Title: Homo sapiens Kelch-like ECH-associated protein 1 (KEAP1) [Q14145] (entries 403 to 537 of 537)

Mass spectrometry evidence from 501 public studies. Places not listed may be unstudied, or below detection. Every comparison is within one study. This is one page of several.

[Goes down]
- PHD2 and GSTP1 double knockout vs control, in human HT29 colorectal cancer cells: 2.2x (n=3)
- day 7 vs day 0 of differentiation, in human imBMEP-A immortalized bone marrow erythroid progenitor cells: 9.3x (n=8)
- Inflachromene (5 days) vs untreated, in proliferative early-passage human IMR90 lung fibroblasts: 1.6x (n=3)
- serum starvation (0.01% FBS, 1 day) vs complete medium, in proliferative early-passage human IMR90 lung fibroblasts: 1.8x (n=3)
- induced hepatocytes vs iPSCs, both control, in induced hepatocytes differentiated from human iPSCs in culture vs human induced pluripotent stem cells: quantified only in iPSC control (n=5)
- Ngn2-induced neurons (18 days) vs hiPSCs, in human hiPSC-derived Ngn2-induced neurons vs human hiPSCs: 5.3x (n=2)
- day 2 vs day 0 of neuronal differentiation, in H9 human embryonic stem cells differentiating into induced neurons by NGN2 induction: 1.4x (n=2)
- day 4 vs day 0 of neuronal differentiation, in H9 human embryonic stem cells differentiating into induced neurons by NGN2 induction: 1.8x (n=2)
- day 6 vs day 0 of neuronal differentiation, in H9 human embryonic stem cells differentiating into induced neurons by NGN2 induction: 1.9x (n=2)
- day 8 vs day 0 of neuronal differentiation, in H9 human embryonic stem cells differentiating into induced neurons by NGN2 induction: 1.6x (n=2); this study has 2 more such comparisons
- 9 days of differentiation vs undifferentiated iPSCs, in human iPSC-derived NGN2-induced glial-free excitatory neurons (igNeurons) differentiated from iPSCs: 11x (n=3)
- day 40 neurons vs undifferentiated iPSCs, in human iPSC-derived NGN2-induced glial-free excitatory neurons (igNeurons) differentiated from iPSCs: quantified only in iPSC day 0 (n=3)
- day 7 of neuronal induction vs undifferentiated iPSCs, in human iPSC-derived cells carrying doxycycline-inducible NGN2, cultured feeder-free: 2.3x (n=3)
- day 14 of neuronal induction vs undifferentiated iPSCs, in human iPSC-derived cells carrying doxycycline-inducible NGN2, cultured feeder-free: 2.1x (n=3)
- iPSC-derived endothelial cells (day 21) vs undifferentiated iPSCs, in human iPSC-derived endothelial cells vs human induced pluripotent stem cells: 2.3x (n=3)
- day 17 of differentiation vs day 0, in human induced pluripotent stem cells differentiated into keratinocytes in culture: 2.9x (n=5)
- day 7 of neuronal differentiation vs undifferentiated iPSCs, in human KOLF2.1J iPSCs differentiated into neurons in culture: 2.1x (n=5)
- day 10 of neuronal differentiation vs undifferentiated iPSCs, in human KOLF2.1J iPSCs differentiated into neurons in culture: 2x (n=5)
- day 14 of neuronal differentiation vs undifferentiated iPSCs, in human KOLF2.1J iPSCs differentiated into neurons in culture: 2.4x (n=5)
- day 21 of neuronal differentiation vs undifferentiated iPSCs, in human KOLF2.1J iPSCs differentiated into neurons in culture: 2.4x (n=5)
- day 28 of neuronal differentiation vs undifferentiated iPSCs, in human KOLF2.1J iPSCs differentiated into neurons in culture: 4.4x (n=5)
- day 4 of differentiation vs day 0 iPSCs, in human Ff-I01 iPSCs differentiated into hepatocyte-like cells in 2D culture: 3x (n=2)
- day 7 of differentiation vs day 0 iPSCs, in human Ff-I01 iPSCs differentiated into hepatocyte-like cells in 2D culture: 3.1x (n=3)
- day 9 of differentiation vs day 0 iPSCs, in human Ff-I01 iPSCs differentiated into hepatocyte-like cells in 2D culture: 2.3x (n=3)
- day 11 of differentiation vs day 0 iPSCs, in human Ff-I01 iPSCs differentiated into hepatocyte-like cells in 2D culture: 2.9x (n=3); this study has 3 more such comparisons
- CTL019 CAR-T cells (3 days) vs no CAR-T cells, non-targeting control, in human JeKo-1 mantle cell lymphoma cells with CRISPR activation: 1.7x (n=3)
- PMA vs untreated, in SNORD127-inactivated cells, in human K562 cells with SNORD127 gene inactivated: 2.9x (n=3)
- PMA vs untreated, in SNORD98-inactivated cells, in human K562 cells with SNORD98 gene inactivated: 2.3x (n=4)
- PMA vs untreated, in SNORD91A-inactivated cells, in human K562 cells with SNORD91A gene inactivated: 2.9x (n=4)
- 10-fold excess cysteine vs complete medium (24 h), in human K562 cells: 1.8x (n=4)
- PUM2 siRNA vs non-targeting siRNA, in human KGN granulosa tumor cells: 1.7x (n=3)
- differentiation day 1 (24 h) vs proliferating myoblasts (day -1), in immortalized human KM155C25 skeletal muscle satellite cells: 1.5x (n=3)
- differentiation day 2 (48 h) vs proliferating myoblasts (day -1), in immortalized human KM155C25 skeletal muscle satellite cells: 1.4x (n=3)
- differentiation day 3 (72 h) vs proliferating myoblasts (day -1), in immortalized human KM155C25 skeletal muscle satellite cells: 1.5x (n=3)
- differentiation day 4 (96 h) vs proliferating myoblasts (day -1), in immortalized human KM155C25 skeletal muscle satellite cells: 1.6x (n=3)
- LNCaP prostate cancer cells vs benign RWPE-1 cells, both in MEM, in human LNCaP prostate cancer cells vs human RWPE-1 benign prostate epithelial cells: 2.1x (n=3)
- compound T (48 h) vs DMSO, in human LNCaP cells: 2.7x (n=3)
- day 15 of differentiation vs day 0, wild type, in human LUHMES cells differentiated towards neurons in culture: 2x (n=3)
- CD44 siRNA knockdown vs control, in human MDA-MB-231 breast cancer cells: 1.7x (n=3)
- palbociclib (7 days) vs DMSO, in serum-containing medium, in human MDA-MB-231 breast cancer cells: 1.4x (n=2)
- palbociclib (7 days) vs DMSO, serum-free medium for the last 24 h, in human MDA-MB-231 breast cancer cells: 1.3x (n=3)
- YKL-06-102 (24 h) vs DMSO, in human MM.1S multiple myeloma cells: 1.3x (n=2)
- E14 (1 µM, 18 h) vs DMSO, in human MM.1S multiple myeloma cells: 2.6x (n=4)
- PMA (96 h) vs untreated, in human MO3.13 oligodendroglial cell line: 1.7x (n=3)
- IFN-γ (48 h) vs no IFN-γ, both with negative control siRNA, in human NCI-H1944 lung adenocarcinoma cells: 1.4x (n=3)
- wheldone (1 µM, 24 h) vs DMSO, in human OV81.2 ovarian cancer cells: 1.6x (n=3)
- BCL2 inhibitor (72 h) vs DMSO, in human high-grade serous ovarian cancer cells: 2.5x (n=3)
- PRLX-93936 (500 nM, 10 h) vs DMSO, in human PANC-1 pancreatic cancer cells: 1.6x (n=3)
- P3H1 siRNA vs control siRNA, in human PANC-1 pancreatic cancer cells: 2x (n=3)
- 5 uM brequinar (7 days) vs DMSO, in human PaTu-8902 pancreatic cancer cells: 1.7x (n=3)
- 5 uM brequinar (24 h) vs DMSO, in human PaTu-8988T pancreatic cancer cells: 1.4x (n=3)
- compound T (48 h) vs DMSO, in human PC3 cells: 6.5x (n=3)
- β-boswellic acid (50 µM, 48 h) vs untreated, in human PC-3 prostate cancer cells: 1.6x (n=3)
- day 3 vs day 0 of neuronal induction, 2D culture, in human ReNcell neural stem cells differentiated into neurons: 2x (n=2)
- day 8 vs day 0 of neuronal induction, 2D culture, in human ReNcell neural stem cells differentiated into neurons: 2.6x (n=2)
- day 18 vs day 0 of neuronal induction, 2D culture, in human ReNcell neural stem cells differentiated into neurons: 2.4x (n=2)
- retinoic acid in 10% FBS for 6 days vs undifferentiated, in human SH-SY5Y neuroblastoma cells: 2.3x (n=3)
- retinoic acid then retinoic acid plus TPA in 10% FBS for 6 days vs undifferentiated, in human SH-SY5Y neuroblastoma cells: 4.8x (n=3)
- retinoic acid then retinoic acid plus TPA in 3% FBS for 6 days vs undifferentiated, in human SH-SY5Y neuroblastoma cells: 2.1x (n=3)
- differentiation for 10 days vs undifferentiated, wild type, in human SH-SY5Y neuroblastoma cells: 3.4x (n=3)
- MZ1-resistant vs parental, in human SUM159 breast cancer cells: 1.7x (n=4)
- acidic pH 6.4 vs pH 7.4, both in hypoxia, in human SW1222 colorectal cancer cells: 1.5x (n=3)
- SW620 vs SW480 cells, in human SW620 colorectal adenocarcinoma cells vs human SW480 colorectal adenocarcinoma cells: 1.3x (n=3)
- chronic vs acute stimulation at day 6, in in vitro stimulated primary human T cells: 1.6x (n=3)
- MVA infection (12 h) vs mock-infected (12 h), in PMA-differentiated human THP-1 macrophages: 1.4x (n=2)
- MVA infection with cytosine arabinoside (12 h) vs mock-infected (12 h), in PMA-differentiated human THP-1 macrophages: 1.4x (n=2)
- PMA-differentiated M0 macrophages vs undifferentiated THP-1 monocytes, in PMA-differentiated human THP-1 macrophages vs human THP-1 cells: 1.6x (n=3)
- 2% DMSO vs N2B27 medium without DMSO, in human naive pluripotent stem cells differentiated in 2D culture toward trophectoderm: 2x
- temozolomide for 3 days vs untreated, in human U251 glioblastoma cells under continuous temozolomide treatment: 1.6x (n=5)
- temozolomide for 6 days vs untreated, in human U251 glioblastoma cells under continuous temozolomide treatment: 2.3x (n=5)
- H2O2 (60 min) vs untreated, in chromatin fraction of human U2OS cells: 1.9x (n=4)
- EL133 vs DMSO, in human U2OS cells: 1.6x (n=4)
- EL133 vs Bardoxolone, in human U2OS cells: 2.1x (n=4)
- TA shRNA knockdown vs no knockdown, both with doxycycline for 9 days, in human WaGa Merkel cell carcinoma cells: 1.8x (n=3)

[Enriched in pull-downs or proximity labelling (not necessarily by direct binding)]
- GFP-USP11(C318S) pull-down vs GFP alone, in anti-GFP pull-downs from human 293 cells: quantified only in USP11 C318S (n=3)
- 3xFLAG-AMBRA1 pull-down vs 3xFLAG alone, in anti-FLAG pull-downs from human BT-12 atypical teratoid rhabdoid tumor cells: quantified only in BT12 AMBRA1 (n=5)
- V5-CT45 pull-down vs V5 alone, in anti-V5 pull-downs from human COV318 ovarian cancer cells: quantified only in COV318 V5-CT45 (n=3)
- IL-23alpha co-IP vs empty vector, both UV-irradiated, in co-immunoprecipitates from transfected human cells: 4.3x (n=3)
- RAF1 catalytic domain-TurboID vs GFP-TurboID, both amino acid starved for 30 min, in streptavidin pull-downs of biotinylated proteins from human cells with doxycycline-inducible TurboID fusions: 2.1x (n=3)
- ADAR1 p150 EAA mutant bait vs GFP control bait, no interferon, in tagged-bait pull-downs from human Flp-In T-REx 293 cells: quantified only in p150 EAA untreated (n=3)
- ADAR1 p150 wild-type bait vs GFP control bait, interferon treated, in tagged-bait pull-downs from human Flp-In T-REx 293 cells: quantified only in p150 WT IFN (n=3)
- ADAR1 p150 EAA mutant bait vs GFP control bait, interferon treated, in tagged-bait pull-downs from human Flp-In T-REx 293 cells: quantified only in p150 EAA IFN (n=3)
- anti-p62 immunoprecipitation vs IgG control, parental cells with bafilomycin A1, in immunoprecipitates from human HCT116 colon carcinoma cells: quantified only in WT p62 BafA1 (n=4)
- anti-p62 immunoprecipitation vs IgG control, trisomy 13 cells with DMSO, in immunoprecipitates from human HCT116 colon carcinoma cells: quantified only in 13/3 p62 DMSO (n=4)
- anti-p62 immunoprecipitation vs IgG control, trisomy 13 cells with bafilomycin A1, in immunoprecipitates from human HCT116 colon carcinoma cells: quantified only in 13/3 p62 BafA1 (n=4)
- anti-p62 immunoprecipitation vs IgG control, tetrasomy 5 cells with bafilomycin A1, in immunoprecipitates from human HCT116 colon carcinoma cells: quantified only in 5/4 p62 BafA1 (n=4)
- SH-SZT2 pull-down (starved) vs SH-GFP pull-down, in anti-Strep pull-downs from human HEK293 Flp-In T-REx cells inducibly expressing SH-tagged bait: quantified only in SZT2 starved (n=6)
- FAME immunoprecipitation vs negative control immunoprecipitation, in immunoprecipitates from human HEK293 cells expressing mouse FAME: 10x (n=6)
- GFP-NRBP1 pull-down vs wild-type cells (no GFP), untreated, in anti-GFP pull-downs from human HEK293 cells: 11x (n=5, technical repeats)
- GFP-NRBP1 pull-down vs wild-type cells (no GFP), both treated with 0.5 M sorbitol for 30 min, in anti-GFP pull-downs from human HEK293 cells: 11x (n=5, technical repeats)
- MAGOH-Δ37 pull-down vs anti-FLAG control, in anti-FLAG pull-downs from human HEK-293 cells: quantified only in MAGOH-Δ37 (n=3)
- HA-miniTurboID-DPP9 pull-down vs DPP9 knockout cells without bait, in streptavidin pull-downs of biotinylated proteins from human HEK293 DPP9 knockout Flp-In T-REx cells: quantified only in mTB-DPP9 bait (n=3)
- HA-miniTurboID-DPP9 S730A pull-down vs cells without bait, both with thapsigargin, in streptavidin pull-downs of biotinylated proteins from human HEK293 DPP9 knockout Flp-In T-REx cells: quantified only in mTB-DPP9 S730A bait (n=2)
- GlcNAz labeling vs no GlcNAz, in GlcNAz click-chemistry pull-downs from human HEK293T cells: 5.6x (n=3)
- HA-GABARAP-L2 WT pull-down vs HA-only control, in anti-HA pull-downs from human HEK293T cells: quantified only in GABARAP-L2 WT (n=3)
- HA-GABARAP-L2 S87/88A pull-down vs HA-only control, in anti-HA pull-downs from human HEK293T cells: quantified only in S87/88A (n=3)
- HA-GABARAP-L2 S87/88D pull-down vs HA-only control, in anti-HA pull-downs from human HEK293T cells: quantified only in S87/88D (n=3)
- BirA*-LSD1 pull-down vs BirA*-NLS, in streptavidin pull-downs from human HEK293T cells transiently expressing BirA* fusion proteins: 4.6x (n=3)
- HDAC1-BirA* pull-down vs BirA*-NLS, in streptavidin pull-downs from human HEK293T cells transiently expressing BirA* fusion proteins: 7.5x (n=3)
- BirA*-CoREST1 pull-down vs BirA*-NLS, in streptavidin pull-downs from human HEK293T cells transiently expressing BirA* fusion proteins: 4.1x (n=3)
- BirA*-PHF21A pull-down vs BirA*-NLS, in streptavidin pull-downs from human HEK293T cells transiently expressing BirA* fusion proteins: 7x (n=3)
- PSMC2-BirA* pull-down vs BirA* alone, in streptavidin pull-downs from human HEK293T (Flp-In T-REx 293) cells with tetracycline-induced expression of the biotin ligase BirA*, grown with biotin: 4.4x (n=4)
- LCA5 pull-down vs RAF1 control pull-down, in Cas9 control cells, in Strep/FLAG-tag pull-downs from human HEK293T cells: 3.4x (n=4)
- LCA5 pull-down vs RAF1 control pull-down, in TTC30B knockout cells, in Strep/FLAG-tag pull-downs from human HEK293T cells: 4.6x (n=4)
- LCA5 pull-down vs RAF1 control pull-down, in TTC30A/B double knockout cells, in Strep/FLAG-tag pull-downs from human HEK293T cells: 3.9x (n=4)
- NRF2 E79Q miniTurbo pull-down vs NLS-miniTurbo control, in streptavidin pull-downs of biotinylated proteins from human HEK293T cells expressing miniTurbo fusions: quantified only in NRF2 E79Q (n=3)
- TurboID::SQSTM1 pull-down vs TurboID alone, in streptavidin pull-downs of biotinylated proteins from human HEK-293T cells transduced with lentiviral constructs: 180x (n=4)
- BioID1-LRRK2 pull-down vs BioID1 tag alone, in BioID1 streptavidin pull-downs from human HEK293T cells: 2.6x (n=8)
- APEX-p62 pull-down vs APEX alone, in APEX proximity-labelling pull-downs from human HEK293T cells: 2.8x (n=5)
- HBc-HA pull-down vs empty vector control pull-down, in anti-HA pull-downs from human HepG2-NTCP cells transfected with empty vector or HA-tagged hepatitis B virus core protein: quantified only in HBc-HA (n=3)
- WEL028 (1 µM, 48 h) probe pull-down vs DMSO vehicle, FES S700C knock-in, in WEL028 probe streptavidin pull-downs from human HL-60 cells differentiated towards macrophages with PMA (16 nM, 48 h): quantified only in S700C WEL028 (n=3)
- wild-type VE-cadherin-GFP pull-down vs GFP alone, in anti-GFP pull-downs from lentivirally transduced human umbilical vein endothelial cells (HUVECs): 13x (n=3)
- CEP63 pull-down vs no-antibody control, DMSO-treated, in centrosome-bait immunoprecipitates from iPSC-derived human neural stem cells (day 15): quantified only in CEP63 DMSO (n=4)
- IRE1β-FLAG pull-down vs control without transgene, in anti-FLAG pull-downs from human LS174T colon epithelial cells: 14x (n=3)
- BirA-TAZ pull-down vs BirA empty, in streptavidin BioID pull-downs from human LX-2 hepatic stellate cells: quantified only in BirA-TAZ (n=3)
- GFP-GABARAP pull-down vs GFP-3xFLAG alone, in anti-GFP pull-downs from human MCF-7 cells expressing doxycycline-induced GFP-tagged proteins: quantified only in GABARAP (n=4)
- GFP-GABARAPL2 pull-down vs GFP-3xFLAG alone, in anti-GFP pull-downs from human MCF-7 cells expressing doxycycline-induced GFP-tagged proteins: quantified only in GABARAPL2 (n=4)
- GFP-LC3B pull-down vs GFP-3xFLAG alone, in anti-GFP pull-downs from human MCF-7 cells expressing doxycycline-induced GFP-tagged proteins: quantified only in LC3B (n=4)
- miniTurbo-mCherry-p62 proximity labelling vs mCherry-p62 without miniTurbo, in streptavidin pull-downs of biotinylated proteins from human RPE1 cells stably expressing mCherry-p62: 4.4x (n=4)
- APEX2-CCNF biotinylation with biotin-phenol vs without biotin-phenol, in streptavidin pull-downs from human SH-SY5Y cells stably expressing myc-APEX2-CCNF: quantified only in with biotin-phenol (n=3)
- APEX2-LC3B pull-down vs APEX2 alone, in streptavidin pull-downs from VPS37A knockout human U-2 OS cells expressing FLAG-APEX2, starved for 90 min: 14x (n=3)
- MCL1 pull-down vs control IgG, in HUWE1 siRNA cells, in immunoprecipitates from human U2OS cells: quantified only in MCL1 IP, HUWE1 knockdown (n=3)
- MX2-TurboID fusion vs TurboID released from MX2 (T2A control), no interferon, in streptavidin pull-downs of biotinylated proteins from human U87-MG cells expressing doxycycline-induced MX2 constructs with TurboID: 2x (n=4)

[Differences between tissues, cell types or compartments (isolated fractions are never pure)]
- nucleus vs cytosol, resting cells, in Homo sapiens CD4+ T cells: 2.1x lower (n=3)
- membrane/organelle fraction vs cytosol, resting cells, in Homo sapiens CD4+ T cells: 2.4x lower (n=3)
- foreskin fibroblasts vs H9 embryonic stem cells, in Homo sapiens: 1.6x lower (n=3)
- foreskin fibroblasts vs HS980 embryonic stem cells, in Homo sapiens: 1.5x lower (n=3)
- immortalized HCMEC/D3 cells vs primary HBMVEC, in Homo sapiens: 1.5x higher (n=3)
- HepG2 cells vs PH5CH hepatocytes, in Homo sapiens: 3.8x lower (n=3)
- HLE cells vs PH5CH hepatocytes, in Homo sapiens: 2.7x lower (n=3)
- HUVECs vs iPSCs, in Homo sapiens: 2x lower (n=3)
- KURAMOCHI vs CAOV3 cells, in Homo sapiens: 1.9x lower (n=6)
- MoVes vs small EVs, in extracellular vesicles from human MDA-MB-231 breast cancer cells: 4.1x higher (n=3)
- RS4;11 B-ALL cells vs EBV B lymphoblastoid cells, in Homo sapiens cell surface: 3.1x higher (n=3)
- whole adipose tissue vs stromal vascular fraction, in Homo sapiens: 3x higher (n=7)